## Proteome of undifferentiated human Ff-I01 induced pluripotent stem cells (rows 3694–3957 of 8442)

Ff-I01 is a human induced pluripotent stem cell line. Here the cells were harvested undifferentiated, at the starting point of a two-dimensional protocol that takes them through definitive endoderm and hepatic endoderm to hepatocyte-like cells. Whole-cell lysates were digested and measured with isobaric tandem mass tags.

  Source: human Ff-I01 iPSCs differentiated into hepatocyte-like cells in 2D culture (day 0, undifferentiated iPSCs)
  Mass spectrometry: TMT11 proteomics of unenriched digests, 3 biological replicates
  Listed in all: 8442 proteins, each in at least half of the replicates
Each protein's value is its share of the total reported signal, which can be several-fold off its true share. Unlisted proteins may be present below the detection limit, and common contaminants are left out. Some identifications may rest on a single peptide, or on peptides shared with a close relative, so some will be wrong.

| Rank | Gene | Amount (ppm) |
| --- | --- | --- |
| 3694 | RBM7 | 27 |
| 3695 | RP2 | 27 |
| 3696 | CDK13 | 27 |
| 3697 | DAPK3 | 27 |
| 3698 | SYF2 | 27 |
| 3699 | MVK | 27 |
| 3700 | CDC26 | 27 |
| 3701 | ORC5 | 27 |
| 3702 | CAPN5 | 27 |
| 3703 | CAMK2G | 27 |
| 3704 | STX3 | 27 |
| 3705 | SRBD1 | 27 |
| 3706 | EXD2 | 27 |
| 3707 | GATB | 27 |
| 3708 | TRAPPC6B | 27 |
| 3709 | SAAL1 | 27 |
| 3710 | HAUS3 | 27 |
| 3711 | NT5DC3 | 27 |
| 3712 | NDUFAB1 | 27 |
| 3713 | ANKZF1 | 27 |
| 3714 | POLR2F | 27 |
| 3715 | ZNF217 | 27 |
| 3716 | AK6 | 27 |
| 3717 | MRPL28 | 27 |
| 3718 | PRKAA1 | 27 |
| 3719 | TMED1 | 27 |
| 3720 | CDK18 | 27 |
| 3721 | PPP6R1 | 27 |
| 3722 | CACNG6 | 27 |
| 3723 | UBL7 | 27 |
| 3724 | N4BP2 | 27 |
| 3725 | TAX1BP1 | 27 |
| 3726 | TRIM3 | 26 |
| 3727 | POGLUT1 | 26 |
| 3728 | IKBKB | 26 |
| 3729 | BRD1 | 26 |
| 3730 | MRPL18 | 26 |
| 3731 | RIPK1 | 26 |
| 3732 | ATRN | 26 |
| 3733 | SELENOF | 26 |
| 3734 | WIPF2 | 26 |
| 3735 | ANO6 | 26 |
| 3736 | PDPK1 | 26 |
| 3737 | WDR6 | 26 |
| 3738 | PREB | 26 |
| 3739 | DAPK1 | 26 |
| 3740 | MRPL54 | 26 |
| 3741 | DCP1A | 26 |
| 3742 | ABCC4 | 26 |
| 3743 | BCL7C | 26 |
| 3744 | HM13 | 26 |
| 3745 | SMG6 | 26 |
| 3746 | ZFC3H1 | 26 |
| 3747 | C14orf2 | 26 |
| 3748 | CHMP1B | 26 |
| 3749 | NCOA2 | 26 |
| 3750 | CAAP1 | 26 |
| 3751 | SUN1 | 26 |
| 3752 | CDC42 | 26 |
| 3753 | OBI1 | 26 |
| 3754 | HMGCR | 26 |
| 3755 | STK4 | 26 |
| 3756 | NAPRT | 26 |
| 3757 | MEAF6 | 26 |
| 3758 | RMND1 | 26 |
| 3759 | CTAGE5 | 26 |
| 3760 | LRRC8D | 26 |
| 3761 | TMED3 | 26 |
| 3762 | ENPP1 | 26 |
| 3763 | GPX7 | 26 |
| 3764 | PRR12 | 26 |
| 3765 | ZWILCH | 26 |
| 3766 | LAD1 | 26 |
| 3767 | ERGIC1 | 26 |
| 3768 | UFSP2 | 26 |
| 3769 | FAM107B | 26 |
| 3770 | NT5C | 26 |
| 3771 | UHRF2 | 25 |
| 3772 | NOVA1 | 25 |
| 3773 | IKBKG | 25 |
| 3774 | MPG | 25 |
| 3775 | MICALL1 | 25 |
| 3776 | CDC27 | 25 |
| 3777 | CHCHD2 | 25 |
| 3778 | PEX5 | 25 |
| 3779 | SFXN3 | 25 |
| 3780 | METTL1 | 25 |
| 3781 | DUS2 | 25 |
| 3782 | FNDC3B | 25 |
| 3783 | F5H1R7 | 25 |
| 3784 | RABL2B | 25 |
| 3785 | INPP4A | 25 |
| 3786 | FBXO30 | 25 |
| 3787 | SYNRG | 25 |
| 3788 | TBK1 | 25 |
| 3789 | NEFM | 25 |
| 3790 | PUM2 | 25 |
| 3791 | SLC7A3 | 25 |
| 3792 | NSL1 | 25 |
| 3793 | DMAP1 | 25 |
| 3794 | COG8 | 25 |
| 3795 | MOCS3 | 25 |
| 3796 | HMGCS2 | 25 |
| 3797 | ITGA5 | 25 |
| 3798 | DNAJB11 | 25 |
| 3799 | CC2D1A | 25 |
| 3800 | HINT2 | 25 |
| 3801 | RAP2C | 25 |
| 3802 | BIRC6 | 25 |
| 3803 | NUSAP1 | 25 |
| 3804 | NAXD | 25 |
| 3805 | NUPL2 | 25 |
| 3806 | LRRC1 | 25 |
| 3807 | DNAJC5 | 25 |
| 3808 | GGA2 | 25 |
| 3809 | DNASE2 | 25 |
| 3810 | FBLL1 | 25 |
| 3811 | BABAM1 | 25 |
| 3812 | FGFR3 | 25 |
| 3813 | YIPF4 | 25 |
| 3814 | TRMT2A | 25 |
| 3815 | DUSP12 | 25 |
| 3816 | HAUS4 | 25 |
| 3817 | BAG3 | 25 |
| 3818 | TRMT11 | 25 |
| 3819 | MON2 | 25 |
| 3820 | EMC3 | 25 |
| 3821 | SV2A | 25 |
| 3822 | DIAPH3 | 25 |
| 3823 | ATXN3 | 25 |
| 3824 | GGA3 | 25 |
| 3825 | VTI1B | 25 |
| 3826 | CLP1 | 25 |
| 3827 | ABHD12 | 25 |
| 3828 | PPP4R3B | 25 |
| 3829 | FASTKD5 | 25 |
| 3830 | PIPOX | 25 |
| 3831 | SNTB2 | 25 |
| 3832 | RRP7A | 25 |
| 3833 | VPS39 | 25 |
| 3834 | FYTTD1 | 24 |
| 3835 | PTPN6 | 24 |
| 3836 | CYB5R1 | 24 |
| 3837 | NCOA7 | 24 |
| 3838 | CASTOR2 | 24 |
| 3839 | STAG1 | 24 |
| 3840 | NOPCHAP1 | 24 |
| 3841 | NT5C3A | 24 |
| 3842 | ARFGEF2 | 24 |
| 3843 | FCF1 | 24 |
| 3844 | TAF5 | 24 |
| 3845 | TAF10 | 24 |
| 3846 | DHRS11 | 24 |
| 3847 | AURKA | 24 |
| 3848 | SCAMP3 | 24 |
| 3849 | XPNPEP3 | 24 |
| 3850 | PIKFYVE | 24 |
| 3851 | PPP2R5A | 24 |
| 3852 | KGD4 | 24 |
| 3853 | PRKRIP1 | 24 |
| 3854 | UBE3C | 24 |
| 3855 | WDR41 | 24 |
| 3856 | TDP1 | 24 |
| 3857 | RERE | 24 |
| 3858 | ADPGK | 24 |
| 3859 | CYP20A1 | 24 |
| 3860 | NCOR2 | 24 |
| 3861 | RPL22L1 | 24 |
| 3862 | XPO4 | 24 |
| 3863 | MRC2 | 24 |
| 3864 | MTMR2 | 24 |
| 3865 | ATP1A2 | 24 |
| 3866 | HYCC1 | 24 |
| 3867 | MRPL27 | 24 |
| 3868 | SMIM12 | 24 |
| 3869 | PLXNB1 | 24 |
| 3870 | ACBD5 | 24 |
| 3871 | SCAF1 | 24 |
| 3872 | MAD2L2 | 24 |
| 3873 | TOP3A | 24 |
| 3874 | LAMTOR5 | 24 |
| 3875 | INTS5 | 24 |
| 3876 | OGFR | 24 |
| 3877 | UBL4A | 24 |
| 3878 | GAMT | 24 |
| 3879 | RAB4A | 24 |
| 3880 | ERBIN | 24 |
| 3881 | AGPAT4 | 24 |
| 3882 | ACSF3 | 24 |
| 3883 | C14orf119 | 24 |
| 3884 | C11orf98 | 24 |
| 3885 | CGGBP1 | 24 |
| 3886 | BRMS1 | 24 |
| 3887 | NSMCE2 | 24 |
| 3888 | GTF2A1 | 24 |
| 3889 | RCN3 | 24 |
| 3890 | ZBTB10 | 24 |
| 3891 | PDCL | 24 |
| 3892 | TAMM41 | 24 |
| 3893 | LAMTOR3 | 24 |
| 3894 | CORO2A | 24 |
| 3895 | KAT8 | 24 |
| 3896 | SSNA1 | 23 |
| 3897 | FAT1 | 23 |
| 3898 | FGFR4 | 23 |
| 3899 | ABCC1 | 23 |
| 3900 | RNF167 | 23 |
| 3901 | ECSIT | 23 |
| 3902 | RPE | 23 |
| 3903 | SLIT2 | 23 |
| 3904 | DOHH | 23 |
| 3905 | PPP1R9B | 23 |
| 3906 | HDHD2 | 23 |
| 3907 | CRYZL1 | 23 |
| 3908 | FAM124A | 23 |
| 3909 | FBXO2 | 23 |
| 3910 | CA2 | 23 |
| 3911 | NISCH | 23 |
| 3912 | HMCES | 23 |
| 3913 | WDR11 | 23 |
| 3914 | IBA57 | 23 |
| 3915 | MED12 | 23 |
| 3916 | SLC39A14 | 23 |
| 3917 | HSD17B8 | 23 |
| 3918 | TOR1B | 23 |
| 3919 | PIGS | 23 |
| 3920 | EHBP1 | 23 |
| 3921 | FN3KRP | 23 |
| 3922 | LAMTOR1 | 23 |
| 3923 | SHANK2 | 23 |
| 3924 | GCSH | 23 |
| 3925 | MED22 | 23 |
| 3926 | POLR3D | 23 |
| 3927 | YBX2 | 23 |
| 3928 | SEPT3 | 23 |
| 3929 | SPINT2 | 23 |
| 3930 | LOH12CR1 | 23 |
| 3931 | SALL1 | 23 |
| 3932 | RCC1L | 23 |
| 3933 | STAMBP | 23 |
| 3934 | KIAA0101 | 23 |
| 3935 | TOR1A | 23 |
| 3936 | UBR2 | 23 |
| 3937 | RAB33B | 23 |
| 3938 | IMPACT | 23 |
| 3939 | TFB2M | 23 |
| 3940 | TGIF1 | 23 |
| 3941 | VPS35L | 23 |
| 3942 | P3H2 | 23 |
| 3943 | ANGEL2 | 23 |
| 3944 | BCL10 | 23 |
| 3945 | NDUFV3 | 23 |
| 3946 | SURF4 | 23 |
| 3947 | TBC1D23 | 23 |
| 3948 | MED6 | 23 |
| 3949 | GEMIN7 | 23 |
| 3950 | DDX28 | 23 |
| 3951 | EIF4ENIF1 | 23 |
| 3952 | CLN5 | 23 |
| 3953 | TOP3B | 23 |
| 3954 | SMAD5 | 23 |
| 3955 | GALNS | 23 |
| 3956 | MZT2B | 23 |
| 3957 | COQ9 | 23 |